## Homo sapiens TPRG1L – Tumor protein p63-regulated gene 1-like protein [Q5T0D9] (entries 1 to 163 of 326)

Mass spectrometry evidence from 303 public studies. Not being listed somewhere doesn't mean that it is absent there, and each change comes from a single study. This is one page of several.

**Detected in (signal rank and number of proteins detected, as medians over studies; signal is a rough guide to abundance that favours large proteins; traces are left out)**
temporal cortex  #1000 of 4800 (2 studies, 880 to 1100)
middle temporal gyrus  #910 of 3200 (1 study)
frontal cortex  #950 of 3500 (6 studies, 660 to 1200)
white matter  #1400 of 6900 (1 study)
parietal cortex  #1000 of 3700 (1 study)
premotor cortex  #1100 of 3700 (1 study)
temporal lobe  #1100 of 3800 (1 study)
low-grade serous ovarian cancer cells  #1100 of 3400 (1 study)
pluripotent stem cells  #1400 of 5600 (1 study)
sensorimotor cortex  #1100 of 3200 (1 study)
cerebral cortex  #1400 of 5500 (5 studies, 1100 to 2400)
hippocampus  #1300 of 4200 (3 studies, 1300 to 2100)
myotubes  #1400 of 4800 (1 study)
entorhinal cortex  #1500 of 4800 (1 study)
prefrontal cortex  #1500 of 5000 (2 studies, 840 to 2300)
amygdala  #990 of 1700 (1 study)
limbal epithelial stem cells  #1500 of 4100 (1 study)
IMR-90 cells  #2100 of 7500 (1 study)
occipital cortex  #1600 of 3800 (1 study)
valve interstitial cells  #2300 of 7600 (1 study)
CA1 region of hippocampus  #1900 of 5300 (1 study)
OCI-AML3 cells  #1700 of 4100 (1 study)
cerebellum  #1700 of 3700 (4 studies, 1200 to 2200)
substantia nigra  #1600 of 3400 (2 studies, 940 to 2300)
esophagus  #1200 of 1900 (1 study)
meninges  #1400 of 2400 (1 study)
bronchial epithelial cells  #2200 of 5500 (1 study)
SW1463 cells  #2700 of 8600 (1 study)
brain  #2100 of 4900 (4 studies, 1100 to 4300)
bronchial epithelial cells (Homo sapiens with Severe acute respiratory syndrome coronavirus 2)  #2300 of 5400 (1 study)
brainstem  #2000 of 4000 (1 study)
PC-3 cells  #2600 of 6900 (7 studies, 2100 to 5000)
microglia  #2700 of 7200 (1 study)
olfactory bulb  #1800 of 3000 (2 studies, 1600 to 1900)
cortical organoids  #2500 of 6100 (1 study)
organotypic epidermis  #2600 of 6700 (1 study)
perirhinal cortex  #2300 of 4900 (1 study)
left ventricle myocardium  #1700 of 2700 (2 studies, 1600 to 1800)
Ewing sarcoma cells  #2800 of 7300 (1 study)
T-REx-293 cells  #3100 of 8900 (1 study)
skin fibroblasts  #2500 of 5700 (3 studies, 2000 to 2900)
pancreatic stellate cells  #2200 of 4200 (1 study)
bronchial epithelial cells (Homo sapiens with Severe acute respiratory syndrome-related coronavirus)  #2500 of 5400 (1 study)
dorsolateral prefrontal cortex  #1800 of 2800 (1 study)
aortic endothelial cells  #2700 of 6100 (2 studies, 1700 to 3700)
skin organoid epidermis  #2900 of 7100 (1 study)
iPSC-derived neurons  #3000 of 7600 (2 studies, 2300 to 3700)
HEK293T cells  #3000 of 7100 (5 studies, 2000 to 4600)
MDA-MB-231-LM2 cells  #2700 of 5600 (1 study)
mesangial cells  #3000 of 6800 (1 study)
OVCAR-3 cells  #3400 of 8700 (2 studies, 3300 to 3500)
blood outgrowth endothelial cells  #3400 of 8300 (1 study)
melanoma cells  #3200 of 7400 (1 study)
hepatic stellate cells  #3000 of 6400 (1 study)
Tig120 fibroblasts  #2200 of 3500 (1 study)
adipose-derived stem cells  #2100 of 3100 (1 study)
dermal fibroblasts  #3100 of 6400 (3 studies, 2700 to 4100)
monocyte-derived macrophages  #2900 of 5700 (3 studies, 580 to 3200)
iPSC-derived endothelial cells  #3200 of 6700 (1 study)
bile duct  #2700 of 4600 (1 study)
bladder cancer cell lines  #2800 of 4900 (1 study)
lung endothelial cells  #3700 of 8500 (1 study)
dentate gyrus  #2800 of 4900 (1 study)
cardiac endothelial cells  #3700 of 8400 (1 study)
kidney endothelial cells  #3700 of 8500 (1 study)
brain endothelial cells  #3700 of 8500 (1 study)
temporal artery  #2600 of 4200 (1 study)
neutrophils  #2900 of 5000 (1 study)
HepG2 cells  #3600 of 7900 (8 studies, middle half 3400 to 5000)
LM2 cells  #3500 of 7400 (1 study)
WM239A cells  #3500 of 7200 (1 study)
hTERT RPE-1 cells  #3700 of 7800 (2 studies, 2800 to 4600)
hippocampal graft (Homo sapiens with Mus musculus)  #3700 of 7600 (1 study)
Hs 578T cells  #3200 of 5800 (1 study)
myocardium  #3200 of 6000 (1 study)
BT-549 cells  #3600 of 7200 (2 studies)
craniopharyngioma  #2500 of 3600 (1 study)
iPSC-derived midbrain dopaminergic neurons  #3500 of 6800 (2 studies, 2800 to 4100)
KM12C cells  #3500 of 6800 (1 study)
liver endothelial cells  #3900 of 8400 (1 study)
left ventricle  #3300 of 6100 (2 studies, 3300 to 3400)
Panc-1 cells  #3600 of 7200 (4 studies, 3000 to 4400)
proximal tubular epithelial cells  #3400 of 6400 (1 study)
N/TERT-1 keratinocytes  #3600 of 6900 (1 study)
mesenchymal stem cells  #3800 of 7500 (1 study)
HUVEC-CS cells  #3300 of 5900 (1 study)
SK-BR-3 cells  #3200 of 5600 (1 study)
coronary artery endothelial cells  #3000 of 4800 (2 studies, 2900 to 3100)
LS174T cells  #3400 of 6000 (1 study)
occipital artery  #2800 of 4200 (1 study)
endothelial cells  #2900 of 4300 (1 study)
Huh7 cells (Homo sapiens with Severe acute respiratory syndrome coronavirus 2)  #3800 of 7600 (1 study)
head and neck squamous cell carcinoma tumor  #4200 of 9200 (1 study)
pancreatic duct-like organoids  #3100 of 5000 (2 studies, 2600 to 3700)
HUVEC  #3800 of 7500 (4 studies, 2900 to 4700)
MDA-MB-231 cells  #3700 of 7000 (7 studies, 1700 to 5800)
MM.1S cells  #3700 of 7000 (3 studies, 3700 to 4200)
carotid atherosclerotic plaque  #3000 of 4400 (1 study)
iPSC-derived cortical neurons  #3000 of 4600 (1 study)
cholangiocytes  #3900 of 7500 (1 study)
HCT116 cells  #3700 of 6700 (7 studies, 2900 to 5800)
SK-MEL-28 cells  #4700 of 11000 (1 study)
PEO1 cells  #3600 of 6300 (1 study)
HCCLM3 cells  #3400 of 5800 (1 study)
GP2d cells  #3600 of 6200 (1 study)
RKO cells  #3700 of 6600 (4 studies, 3000 to 5000)
THP-1 macrophages  #3400 of 5600 (1 study)
placenta barrier model  #3800 of 7000 (1 study)
skin  #3200 of 4800 (1 study)
stem cell-derived cerebral organoids  #3400 of 5600 (1 study)
GAMG cells  #3800 of 6600 (1 study)
dermal microvascular endothelial cells  #3700 of 6500 (1 study)
1321N1 cells  #4900 of 11000 (1 study)
jejunal mucosa  #3800 of 6400 (1 study)
dermal lymphatic endothelial cells  #3200 of 4600 (1 study)
T47D cells  #3700 of 6200 (2 studies, 2800 to 4600)
right atrium  #3400 of 5300 (1 study)
Flp-In 293 cells  #4100 of 7700 (1 study)
iPSC-derived retinal pigment epithelium  #4100 of 7600 (1 study)
MDA-MB-468 cells  #4300 of 8200 (2 studies, 2700 to 5800)
retinal pigment epithelium  #4000 of 7100 (1 study)
MV4-11 cells  #4400 of 8400 (2 studies, 3900 to 4800)
left atrium  #3500 of 5300 (1 study)
NCI-H1975 cells  #4200 of 7900 (1 study)
interventricular septum  #3500 of 5400 (1 study)
endothelial colony forming cells  #4400 of 8300 (1 study)
foreskin fibroblasts  #3300 of 4800 (1 study)
skeletal muscle  #3400 of 5100 (1 study)
HaCaT cells  #4600 of 9000 (2 studies, 4100 to 5000)
BLM cells  #4200 of 7700 (1 study)
AGS cells  #3900 of 6500 (2 studies, 3100 to 4700)
HT-29 cells  #4600 of 9100 (3 studies, 3600 to 5100)
MCF10A cells  #4100 of 7200 (5 studies, 2900 to 5400)
pancreatic islets  #4000 of 6900 (1 study)
umbilical vein endothelial cells  #3900 of 6500 (1 study)
EA.hy926 cells  #4300 of 7900 (2 studies, 4200 to 4400)
HFFF-TERT fibroblasts (Homo sapiens with Vaccinia virus)  #4100 of 6900 (2 studies, 3000 to 5100)
vertebra bone marrow  #3600 of 5400 (1 study)
pericytes  #3900 of 6500 (1 study)
DLD-1 cells  #4700 of 9300 (2 studies, 4200 to 5300)
embryoid bodies  #4800 of 9500 (1 study)
induced hepatocytes  #3700 of 5900 (1 study)
jejunal enteroids  #4000 of 6700 (1 study)
synovial membrane  #4100 of 7000 (1 study)
Caco-2 cells  #4200 of 7400 (1 study)
HFFF-TERT fibroblasts  #4100 of 6900 (2 studies, 3000 to 5200)
A549-ACE2 cells (Homo sapiens with Severe acute respiratory syndrome-related coronavirus)  #3700 of 5700 (1 study)
SK-MEL-2 cells  #4500 of 8000 (1 study)
Caco-2 cells (Homo sapiens with Severe acute respiratory syndrome coronavirus 2)  #4300 of 7400 (1 study)
2-cell embryo  #3900 of 6100 (1 study)
Calu-3 cells  #4300 of 7400 (1 study)
fibroblasts  #4300 of 7500 (2 studies, 3500 to 5100)
germinal vesicle oocytes  #3900 of 6000 (1 study)
liver  #3800 of 5800 (4 studies, 3000 to 5500)
LNCaP cells  #4000 of 6400 (4 studies, 3900 to 5700)
293T cells (Homo sapiens with Severe acute respiratory syndrome coronavirus 2)  #4400 of 7600 (1 study)
293T cells  #4400 of 7600 (1 study)
K029A cells  #4100 of 6600 (1 study)
SaOS-2 cells  #4200 of 7000 (1 study)
tumor pericytes  #3800 of 5600 (1 study)
jejunal enterocytes  #4000 of 6200 (1 study)
patient-derived tumoroids  #4200 of 6600 (1 study)
iPSC-derived dopaminergic neurons  #4800 of 8800 (1 study)